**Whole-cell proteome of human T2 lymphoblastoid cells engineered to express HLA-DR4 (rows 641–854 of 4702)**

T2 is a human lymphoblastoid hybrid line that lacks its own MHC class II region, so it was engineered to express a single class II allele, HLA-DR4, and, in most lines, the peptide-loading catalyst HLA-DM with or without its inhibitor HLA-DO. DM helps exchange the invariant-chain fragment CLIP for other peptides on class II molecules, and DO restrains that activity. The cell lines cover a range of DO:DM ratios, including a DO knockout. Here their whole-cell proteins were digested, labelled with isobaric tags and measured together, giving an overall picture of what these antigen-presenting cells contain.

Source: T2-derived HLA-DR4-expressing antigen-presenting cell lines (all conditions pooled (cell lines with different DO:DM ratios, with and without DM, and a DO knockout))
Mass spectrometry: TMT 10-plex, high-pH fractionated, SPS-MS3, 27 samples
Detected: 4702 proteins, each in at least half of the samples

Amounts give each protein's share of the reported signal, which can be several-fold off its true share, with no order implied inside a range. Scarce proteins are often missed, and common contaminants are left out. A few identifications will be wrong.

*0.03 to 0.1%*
Gene	Accession	Protein name
A0A096LPI6	A0A096LPI6	Uncharacterized protein
A0A109NGN6	A0A109NGN6	Proteasome subunit alpha type
A0A140VJT8	A0A140VJT8	Testicular tissue protein Li 164
A0A140VJX1	A0A140VJX1	Testicular tissue protein Li 198
A0A140VJZ1	A0A140VJZ1	Testicular tissue protein Li 218
A8K132	A8K132	cDNA FLJ75476, highly similar to Homo sapiens glutaminase (GLS), mRNA
A8K2U2	A8K2U2	cDNA FLJ75392, highly similar to Homo sapiens hexokinase II (HKII) mRNA
A8K4S9	A8K4S9	Signal transducer and activator of transcription
A8K7T4	A8K7T4	cDNA FLJ75774, highly similar to Homo sapiens lectin, mannose-binding 2 (LMAN2), mRNA
AASDHPPT	Q9NRN7	L-aminoadipate-semialdehyde dehydrogenase-phosphopantetheinyl transferase
ABCF2	A0A090N7Y2	ATP-binding cassette, sub-family F (GCN20), member 2
ACTR1A	P61163	Alpha-centractin
ACTR2	P61160	Actin-related protein 2
ADRBK1	A0A0S2Z392	Protein-serine/threonine kinase
ADSL	X5D8S6	Adenylosuccinate lyase
AFDN	P55196	Afadin
AIMP1	Q12904	Aminoacyl tRNA synthase complex-interacting multifunctional protein 1
AKAP13	Q12802	A-kinase anchor protein 13
AKR1B1	P15121	Aldo-keto reductase family 1 member B1
ALDH18A1	P54886	Delta-1-pyrroline-5-carboxylate synthase
ALYREF	E9PB61	THO complex subunit 4
ANP32B	Q92688	Acidic leucine-rich nuclear phosphoprotein 32 family member B
ANXA4	P09525	Annexin A4
ANXA7	P20073	Annexin A7
AP3D1	O14617	AP-3 complex subunit delta-1
ARF4	P18085	ADP-ribosylation factor 4
ARF5	P84085	ADP-ribosylation factor 5
ATAD3A	H0Y2W2	ATPase family AAA domain-containing protein 3A
ATOX1	E5RIM7	Copper transport protein ATOX1
B2RBM8	B2RBM8	cDNA, FLJ95596, highly similar to Homo sapiens activity-dependent neuroprotector (ADNP), mRNA
B3KM97	B3KM97	cDNA FLJ10554 fis, clone NT2RP2002385, highly similar to Synaptic glycoprotein SC2
B3KNU0	B3KNU0	cDNA FLJ30470 fis, clone BRAWH1000040, highly similar to Rap1 GTPase-GDP dissociation stimulator 1
B3KQ21	B3KQ21	cDNA FLJ32640 fis, clone SYNOV2001033, highly similar to U3 small nucleolar RNA-associated protein 6 homolog
B3KQF5	B3KQF5	cDNA FLJ90381 fis, clone NT2RP2005035, highly similar to Calumenin
BOP1	Q14137	Ribosome biogenesis protein BOP1
BSG	P35613	Basigin
C1orf33	A0A024RAE1	Chromosome 1 open reading frame 33, isoform CRA_a
CAB39	Q9Y376	Calcium-binding protein 39
CAMK4	Q16566	Calcium/calmodulin-dependent protein kinase type IV
CAPRIN1	Q14444	Caprin-1
CD2AP	Q9Y5K6	CD2-associated protein
CELF1	G5EA30	CUG triplet repeat, RNA binding protein 1, isoform CRA_c
CHORDC1	A0A024R394	Cysteine and histidine-rich domain (CHORD)-containing 1, isoform CRA_c
CLTA	P09496	Clathrin light chain A
CNDP2	Q96KP4	Cytosolic non-specific dipeptidase
COX2	A0A059S8A4	Cytochrome c oxidase subunit 2
COX4I1	P13073	Cytochrome c oxidase subunit 4 isoform 1, mitochondrial
CPNE1	B0QZ18	Copine-1
CSNK2A1	Q5U5J2	CSNK2A1 protein
CSRP1	P21291	Cysteine and glycine-rich protein 1
CSTF3	Q12996	Cleavage stimulation factor subunit 3
CUL4A	Q13619	Cullin-4A
CYLN2	A0A140VJG6	Cytoplasmic linker 2, isoform CRA_b
DCPS	Q96C86	m7GpppX diphosphatase
DCTPP1	Q9H773	dCTP pyrophosphatase 1
DDX19A	Q9NUU7	ATP-dependent RNA helicase DDX19A
DDX42	Q86XP3	ATP-dependent RNA helicase DDX42
DDX6	P26196	Probable ATP-dependent RNA helicase DDX6
DECR1	A0A024R9D7	2,4-dienoyl CoA reductase 1, mitochondrial, isoform CRA_b
DEK	P35659	Protein DEK
DHX30	A0A024R2T6	DEAH (Asp-Glu-Ala-His) box polypeptide 30, isoform CRA_b
DKFZp667H197	Q69YJ7	RNA-binding protein 12
DKFZp686L20222	Q5H9N4	Uncharacterized protein DKFZp686L20222
DLST	A0A024R6C9	Dihydrolipoamide S-succinyltransferase (E2 component of 2-oxo-glutarate complex), isoform CRA_a
DNAAF5	Q86Y56	Dynein axonemal assembly factor 5
DNAJB1	P25685	DnaJ homolog subfamily B member 1
DNAJC8	O75937	DnaJ homolog subfamily C member 8
DUT	P33316	Deoxyuridine 5'-triphosphate nucleotidohydrolase, mitochondrial
E5KSX8	E5KSX8	Mitochondrial transcription factor A
ECH1	Q13011	Delta(3,5)-Delta(2,4)-dienoyl-CoA isomerase, mitochondrial
EDF1	O60869	Endothelial differentiation-related factor 1
EEA1	Q15075	Early endosome antigen 1
EHD1	A0A024R571	EH domain-containing protein 1
EIF2B1	Q14232	Translation initiation factor eIF2B subunit alpha
EIF2D	P41214	Eukaryotic translation initiation factor 2D
EIF3G	O75821	Eukaryotic translation initiation factor 3 subunit G
EIF3J	O75822	Eukaryotic translation initiation factor 3 subunit J
EIF3M	Q7L2H7	Eukaryotic translation initiation factor 3 subunit M
ELAVL1	Q15717	ELAV-like protein 1
ELMO1	Q92556	Engulfment and cell motility protein 1
EPS15	P42566	Epidermal growth factor receptor substrate 15
ERAP1	A0A0A7E7X3	Endoplasmic reticulum aminopeptidase 1
ERO1A	Q96HE7	ERO1-like protein alpha
ERP44	Q9BS26	Endoplasmic reticulum resident protein 44
ESF1	Q9H501	ESF1 homolog
ETFA	P13804	Electron transfer flavoprotein subunit alpha, mitochondrial
EXOSC10	Q01780	Exosome complex component 10
FAM120A	Q9NZB2	Constitutive coactivator of PPAR-gamma-like protein 1
FAM98B	Q52LJ0	Protein FAM98B
FRYL	O94915	Protein furry homolog-like
GBP6	Q6ZN66	Guanylate-binding protein 6
GOLIM4	O00461	Golgi integral membrane protein 4
GOT2	A0A024R6W0	Aspartate aminotransferase
GPATCH4	Q5T3I0	G patch domain-containing protein 4
GPHN	Q9NQX3	Gephyrin
H2AX	P16104	Histone H2AX
HADH	A0A0A0MSE2	Hydroxyacyl-coenzyme A dehydrogenase, mitochondrial
HARS1	P12081	Histidine--tRNA ligase, cytoplasmic
HCFC1	A6NEM2	Host cell factor 1
HEL-S-128m	V9HWC7	Epididymis secretory sperm binding protein Li 128m
HEL-S-47e	V9HWE8	Epididymis secretory sperm binding protein Li 47e
HEL-S-8a	V9HW91	Epididymis secretory sperm binding protein Li 8a
HEL103	V9HWK0	Signal recognition particle subunit SRP72
HELLS	A0A0B4J1V9	Helicase, lymphoid-specific, isoform CRA_b
HMGB1	A0A024RDR0	High-mobility group box 1, isoform CRA_a
HMGN5	P82970	High mobility group nucleosome-binding domain-containing protein 5
HNRNPA0	Q13151	Heterogeneous nuclear ribonucleoprotein A0
HNRNPH1	G8JLB6	Heterogeneous nuclear ribonucleoprotein H
HP1BP3	Q5SSJ5	Heterochromatin protein 1-binding protein 3
HSPE1-MOB4	S4R3N1	Protein HSPE1-MOB4
ICAM1	P05362	Intercellular adhesion molecule 1
IDE	P14735	Insulin-degrading enzyme
IDH3B	A0A087WZN1	Isocitrate dehydrogenase
IGF2R	P11717	Cation-independent mannose-6-phosphate receptor
IKZF1	Q13422	DNA-binding protein Ikaros
IRF4	Q15306	Interferon regulatory factor 4
KHDRBS1	Q07666	KH domain-containing, RNA-binding, signal transduction-associated protein 1
LRBA	P50851	Lipopolysaccharide-responsive and beige-like anchor protein
LRRC47	Q8N1G4	Leucine-rich repeat-containing protein 47
LYAR	Q9NX58	Cell growth-regulating nucleolar protein
MRPS9	P82933	Small ribosomal subunit protein uS9m
MVK	B2RDU6	Mevalonate kinase
NACA	E9PAV3	Nascent polypeptide-associated complex subunit alpha, muscle-specific form
NAPG	Q6FHY4	N-ethylmaleimide-sensitive factor attachment protein, gamma, isoform CRA_b
NCKAP1L	P55160	Nck-associated protein 1-like
NKRF	O15226	NF-kappa-B-repressing factor
NMT1	P30419	Glycylpeptide N-tetradecanoyltransferase 1
NOL8	A0A024R250	Nucleolar protein 8, isoform CRA_a
NUFIP2	Q7Z417	FMR1-interacting protein NUFIP2
NUP155	O75694	Nuclear pore complex protein Nup155
NUP214	A0A024R8B6	Nucleoporin 214kDa, isoform CRA_b
OSBP	P22059	Oxysterol-binding protein 1
PAK2	Q13177	Serine/threonine-protein kinase PAK 2
PARN	O95453	Poly(A)-specific ribonuclease PARN
PDAP1	Q13442	28 kDa heat- and acid-stable phosphoprotein
PEBP1	D9IAI1	Epididymis secretory protein Li 34
PFKL	P17858	ATP-dependent 6-phosphofructokinase, liver type
PHF6	A0A0D9SGE8	PHD finger protein 6
PIP4K2A	P48426	Phosphatidylinositol 5-phosphate 4-kinase type-2 alpha
PMPCA	Q10713	Mitochondrial-processing peptidase subunit alpha
POLDIP3	Q9BY77	Polymerase delta-interacting protein 3
POLR2B	P30876	DNA-directed RNA polymerase II subunit RPB2
PPAT	Q06203	Amidophosphoribosyltransferase
PPP5C	P53041	Serine/threonine-protein phosphatase 5
PRDX3	P30048	Thioredoxin-dependent peroxide reductase, mitochondrial
PRMT5	O14744	Protein arginine N-methyltransferase 5
PROSC	D3DSW3	Proline synthetase co-transcribed homolog (Bacterial), isoform CRA_b
PRPS1	P60891	Ribose-phosphate pyrophosphokinase 1
PSMD11	O00231	26S proteasome non-ATPase regulatory subunit 11
PSMD4	P55036	26S proteasome non-ATPase regulatory subunit 4
PSME3	A0A024R203	Proteasome (Prosome, macropain) activator subunit 3 (PA28 gamma Ki), isoform CRA_a
PSPC1	Q8WXF1	Paraspeckle component 1
PTBP1	A0A0U1RRM4	Polypyrimidine tract-binding protein 1
PUM2	Q8TB72	Pumilio homolog 2
PUM3	Q15397	Pumilio homolog 3
RAB7A	A0A158RFU6	RAB7, member RAS oncogene family, isoform CRA_a
RAD23B	P54727	UV excision repair protein RAD23 homolog B
RBM26	Q5T8P6	RNA-binding protein 26
RBM39	Q14498	RNA-binding protein 39
RDX	B0YJ88	Radixin
RIF1	Q5UIP0	Telomere-associated protein RIF1
RPAP3	Q9H6T3	RNA polymerase II-associated protein 3
RPL15	A0A024R2Q4	Ribosomal protein L15
RPL23	A0A024R1Q8	Ribosomal protein L23, isoform CRA_b
RPL28	P46779	Large ribosomal subunit protein eL28
RPL8	P62917	Large ribosomal subunit protein uL2
RPS17	P08708	Small ribosomal subunit protein eS17
RPS20	P60866	Small ribosomal subunit protein uS10
RPS23	A8K517	Ribosomal protein S23, isoform CRA_a
RPS5	A0A024R4Q8	Ribosomal protein S5, isoform CRA_a
RPS6KA1	Q15418	Ribosomal protein S6 kinase alpha-1
RRP1	Q6PJJ2	RRP1 protein
SACM1L	Q9NTJ5	Phosphatidylinositol-3-phosphatase SAC1
SAE1	A0A024R0R4	SUMO-1 activating enzyme subunit 1, isoform CRA_b
SAFB2	Q14151	Scaffold attachment factor B2
SDHA	A0A024QZ30	Succinate dehydrogenase [ubiquinone] flavoprotein subunit, mitochondrial
SEC23B	Q15437	Protein transport protein Sec23B
SEC31A	D6REX3	Protein transport protein Sec31A
SEPT1	J3KNL2	Septin-1
SFRS3	B2R6F3	Splicing factor arginine/serine-rich 3
SFRS4	A8K644	Splicing factor, arginine/serine-rich 4, isoform CRA_b
SIN3A	Q96ST3	Paired amphipathic helix protein Sin3a
SKIC8	Q9GZS3	Superkiller complex protein 8
SLC3A2	P08195	Amino acid transporter heavy chain SLC3A2
SMARCA4	Q9HBD4	SMARCA4 isoform 2
SNX5	Q6P5V6	SNX5 protein
SPEN	Q96T58	Msx2-interacting protein
SRPRA	P08240	Signal recognition particle receptor subunit alpha
STAT3	B5BTZ6	Signal transducer and activator of transcription
STK4	Q13043	Serine/threonine-protein kinase 4
STRAP	Q9Y3F4	Serine-threonine kinase receptor-associated protein
SUCLA2	E5KS55	Succinyl-CoA ligase subunit beta
SUCLG1	P53597	Succinate--CoA ligase [ADP/GDP-forming] subunit alpha, mitochondrial
SUPT6H	Q7KZ85	Transcription elongation factor SPT6
TARDBP	Q13148	TAR DNA-binding protein 43
TCEA1	P23193	Transcription elongation factor A protein 1
TES	A4D0U5	Testis derived transcript (3 LIM domains)
THYN1	A0A024R3M1	Thymocyte nuclear protein 1, isoform CRA_a
TOMM70	O94826	Mitochondrial import receptor subunit TOM70
TRMT10C	Q7L0Y3	tRNA methyltransferase 10 homolog C
TSN	Q15631	Translin
TTF2	A0A024R0F1	Transcription termination factor, RNA polymerase II, isoform CRA_a
TXLNA	P40222	Alpha-taxilin
UFL1	O94874	E3 UFM1-protein ligase 1
URB1	O60287	Nucleolar pre-ribosomal-associated protein 1
UTP20	O75691	Small subunit processome component 20 homolog
VDP	A0A024RDG1	Vesicle docking protein p115, isoform CRA_a
WDR12	Q9GZL7	Ribosome biogenesis protein WDR12
YLPM1	P49750	YLP motif-containing protein 1
YWHAH	A0A024R1K7	Tyrosine 3-monooxygenase/tryptophan 5-monooxygenase activation protein, eta polypeptide, isoform CRA_b
ZC3H13	Q5T200	Zinc finger CCCH domain-containing protein 13
ZC3HAV1	C9J6P4	Zinc finger CCCH-type antiviral protein 1
ZNF598	Q86UK7	E3 ubiquitin-protein ligase ZNF598
ZNF638	Q14966	Zinc finger protein 638